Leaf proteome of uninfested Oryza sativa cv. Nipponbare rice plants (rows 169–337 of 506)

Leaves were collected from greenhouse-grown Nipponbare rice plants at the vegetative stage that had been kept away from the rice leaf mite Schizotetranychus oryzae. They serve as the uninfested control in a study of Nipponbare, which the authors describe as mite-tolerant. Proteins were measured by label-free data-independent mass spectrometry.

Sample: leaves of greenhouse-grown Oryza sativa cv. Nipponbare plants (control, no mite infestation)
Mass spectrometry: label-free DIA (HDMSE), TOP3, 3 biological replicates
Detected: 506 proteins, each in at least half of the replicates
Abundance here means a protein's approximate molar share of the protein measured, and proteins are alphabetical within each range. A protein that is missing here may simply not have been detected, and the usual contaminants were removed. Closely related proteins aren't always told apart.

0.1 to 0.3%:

| gene name | name |
| --- | --- |
| CHLI | Magnesium-chelatase subunit ChlI, chloroplastic |
| FBA1 | Fructose-bisphosphate aldolase 1, cytoplasmic |
| GST | Glutathione S-transferase |
| LOC_Os03g02780 | Histone H4 |
| LOC_Os03g27260 | 40S ribosomal protein S6 |
| LOC_Os03g50480 | Os03g0712700 protein |
| LOC_Os03g53800 | Glycosyl hydrolase family 3 N terminal domain containing protein, expressed |
| LOC_Os10g38700 | Glutathione S-transferase GSTU6, putative, expressed |
| LOC_Os12g38000 | 60S ribosomal protein L2 |
| MSRA4 | Peptide methionine sulfoxide reductase A4, chloroplastic |
| Os01g0357100 | Ferredoxin--nitrite reductase, chloroplastic |
| Os01g0505400 | 2-hydroxyacyl-CoA lyase |
| Os01g0723400 | Malic enzyme |
| Os01g0817700 | Os01g0817700 protein |
| Os02g0285300 | Os02g0285300 protein |
| Os02g0794700 | Leucine aminopeptidase 2, chloroplastic |
| Os02g0797500 | Aspartate aminotransferase |
| Os04g0456700 | OSJNBa0006M15.20 protein |
| Os04g0602100 | Os04g0602100 protein |
| Os04g0688100 | Peroxidase |
| Os04g0688500 | Peroxidase |
| Os05g0110300 | Os05g0110300 protein |
| Os05g0291700 | Os05g0291700 protein |
| Os05g0303000 | Os05g0303000 protein |
| Os05g0508500 | Thioredoxin |
| Os05g0573700 | Ketol-acid reductoisomerase, chloroplastic |
| Os06g0196900 | Chaperonin |
| Os07g0180900 | Os07g0180900 protein |
| Os07g0188800 | Methylmalonate semi-aldehyde dehydrogenase |
| Os07g0570700 | Ribosome-recycling factor, chloroplastic |
| Os08g0266300 | Os08g0266300 protein |
| Os08g0382400 | Os08g0382400 protein |
| Os11g0455800 | Serine hydroxymethyltransferase |
| Os11g0525600 | Alpha-mannosidase |
| OSJNBa0049B20.25 | Os01g0249200 protein |
| PDX12 | Probable pyridoxal 5'-phosphate synthase subunit PDX1.2 |
| PPDK1 | Pyruvate, phosphate dikinase 1, chloroplastic |
| psbB | Photosystem II CP47 reaction center protein |
| psbC | Photosystem II CP43 reaction center protein |
| psbD | Photosystem II D2 protein |
| R40G2 | Ricin B-like lectin R40G2 |
| ROMT-15 | Tricin synthase 1 |
| RPL12-2 | Large ribosomal subunit protein bL12c |
| SDH1 | Succinate dehydrogenase [ubiquinone] flavoprotein subunit, mitochondrial |
| SODCC1 | Superoxide dismutase [Cu-Zn] 1 |
| SUS2 | Sucrose synthase 2 |
| TCTP | Translationally-controlled tumor protein homolog |
| TRXH | Thioredoxin H1 |
| TUBA1 | Tubulin alpha-1 chain |
| TUBB3 | Tubulin beta-3 chain |

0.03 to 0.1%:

| symbol | description |
| --- | --- |
| ACT1 | Actin-1 |
| ACT3 | Actin-3 |
| ACT7 | Actin-7 |
| ADF4 | Actin-depolymerizing factor 4 |
| ADK-B | Adenylate kinase 4 |
| AGPS2 | Glucose-1-phosphate adenylyltransferase small subunit 2, chloroplastic/amyloplastic/cytosolic |
| APX4 | Probable L-ascorbate peroxidase 4, peroxisomal |
| atpF | ATP synthase subunit b, chloroplastic |
| CAD8C | Probable cinnamyl alcohol dehydrogenase 8C |
| CATB | Catalase isozyme B |
| CEBIP | Chitin elicitor-binding protein |
| CFBP1 | Fructose-1,6-bisphosphatase, cytosolic |
| CHI | Chalcone--flavanone isomerase |
| CLPC2 | Chaperone protein ClpC2, chloroplastic |
| COA1 | Caffeoyl-CoA O-methyltransferase |
| CRO1 | Calreticulin |
| CSP2 | Cold shock domain protein 2 |
| DHAR2 | Probable glutathione S-transferase DHAR2, chloroplastic |
| FAH | Fumarylacetoacetase |
| G6PGH1 | 6-phosphogluconate dehydrogenase, decarboxylating 1 |
| GF14A | 14-3-3-like protein GF14-A |
| GF14D | 14-3-3-like protein GF14-D |
| GF14E | 14-3-3-like protein GF14-E |
| GLN1-1 | Glutamine synthetase cytosolic isozyme 1-1 |
| GRC2 | Glutathione reductase, cytosolic |
| GSA | Glutamate-1-semialdehyde 2,1-aminomutase, chloroplastic |
| IPP | Soluble inorganic pyrophosphatase |
| LOC_Os03g01030 | Expressed protein |
| LOC_Os03g04410 | Aconitate hydratase |
| LOC_Os03g04590 | 60S ribosomal protein L17 |
| LOC_Os03g05980 | 40S ribosomal protein S9, putative, expressed |
| LOC_Os03g14450 | Enolase 2, putative, expressed |
| LOC_Os03g15870 | 50S ribosomal protein L4, chloroplast, putative, expressed |
| LOC_Os03g17580 | Os03g0284400 protein |
| LOC_Os03g29460 | 60S ribosomal protein L27a-3, putative, expressed |
| LOC_Os03g34040 | Os03g0452300 protein |
| LOC_Os03g37970 | 60S ribosomal protein L13 |
| LOC_Os10g41410 | Nucleoside diphosphate kinase |
| LOC_Os11g02450 | Elongation factor P, putative, expressed |
| LOC_Os11g13750 | Expressed protein |
| LOC_Os11g47760 | DnaK-type molecular chaperone hsp70-rice |
| LOC_Os12g36640 | Fiber protein Fb19, putative, expressed |
| LOC_Os12g39360 | Eukaryotic aspartyl protease family protein, expressed |
| LTPL1 | Non-specific lipid transfer protein-like 1 |
| Os01g0191200 | Os01g0191200 protein |
| Os01g0210500 | Os01g0210500 protein |
| Os01g0228600 | Os01g0228600 protein |
| Os01g0238500 | Branched-chain amino acid aminotransferase-like |
| Os01g0531500 | Os01g0531500 protein |
| Os01g0654500 | Isocitrate dehydrogenase |
| Os01g0784800 | Os01g0784800 protein |
| Os01g0805300 | Os01g0805300 protein |
| Os01g0868900 | Os01g0868900 protein |
| Os01g0926300 | Os01g0926300 protein |
| Os01g0946500 | Os01g0946500 protein |
| Os02g0131300 | ATP synthase |
| Os02g0146600 | Eukaryotic initiation factor 4A-3 |
| Os02g0168800 | Os02g0168800 protein |
| Os02g0169900 | Inositol-1-monophosphatase |
| Os02g0280500 | Os02g0280500 protein |
| Os02g0621700 | Succinate--CoA ligase [ADP-forming] subunit beta, mitochondrial |
| Os02g0768600 | Os02g0768600 protein |
| Os02g0817700 | 3-ketoacyl-CoA thiolase-like protein |
| Os03g0399800 | Os03g0399800 protein |
| Os03g0693900 | Germin-like protein 3-5 |
| Os04g0386600 | OSJNBa0044M19.9 protein |
| Os04g0533300 | OSJNBb0039L24.13 protein |
| Os04g0538100 | Os04g0538100 protein |
| Os04g0538166 | Os04g0538166 protein |
| Os04g0613600 | Os04g0613600 protein |
| Os04g0644400 | Os04g0644400 protein |
| Os04g0650000 | Oryzain alpha chain |
| Os04g0677500 | Pyruvate kinase |
| Os05g0116000 | Os05g0116000 protein |
| Os05g0150800 | Os05g0150800 protein |
| Os05g0429400 | Os05g0429400 protein |
| Os06g0118700 | Os06g0118700 protein |
| Os06g0119600 | Os06g0119600 protein |
| Os06g0152100 | Profilin LP04 |
| Os06g0185900 | Glutathione peroxidase |
| Os06g0306300 | Peroxidase |
| Os06g0701100 | Os06g0701100 protein |
| Os06g0729650 | Os06g0729650 protein |
| Os07g0171100 | Os07g0171100 protein |
| Os07g0516200 | Os07g0516200 protein |
| Os07g0609000 | Os07g0609000 protein |
| Os07g0614500 | Elongation factor 1-delta 1 |
| Os08g0234000 | Os08g0234000 protein |
| Os08g0347500 | Os08g0347500 protein |
| Os08g0504500 | Os08g0504500 protein |
| Os08g0541400 | Peptidylprolyl isomerase |
| Os08g0545200 | Os08g0545200 protein |
| Os08g0562100 | Os08g0562100 protein |
| Os08g0562700 | Puromycin-sensitive aminopeptidase |
| Os09g0438700 | Chaperonin |
| Os09g0538000 | Os09g0538000 protein |
| Os10g0492300 | Os10g0492300 protein |
| Os11g0148500 | Pyruvate kinase 1, cytosolic |
| Os11g0199200 | Protein disulfide-isomerase |
| Os12g0189300 | Os12g0189300 protein |
| Os12g0548300 | Nucleoside diphosphate kinase |
| PETs | Polyprotein of EF-Ts, chloroplastic |
| PIP1-2 | Probable aquaporin PIP1-2 |
| prx27 | Peroxidase |
| prx29 | Peroxidase |
| PRXIIE-1 | Peroxiredoxin-2E-1, chloroplastic |
| R40C1 | Ricin B-like lectin R40C1 |
| RAN2 | GTP-binding nuclear protein Ran-2 |
| RCS1 | Cysteine synthase |
| rpl14 | Large ribosomal subunit protein uL14c |
| rpl16 | Large ribosomal subunit protein uL16c |
| rpl2-A | Large ribosomal subunit protein uL2cz/uL2cy |
| RPS8 | Small ribosomal subunit protein eS8 |
| SODA | Superoxide dismutase [Mn], mitochondrial |
| THI1 | Thiamine thiazole synthase, chloroplastic |
| TRX-X | Thioredoxin X, chloroplastic |
| UGD3 | UDP-glucose 6-dehydrogenase 3 |
| UGD5 | UDP-glucose 6-dehydrogenase 5 |
| V-ATPase B | Os06g0568200 protein |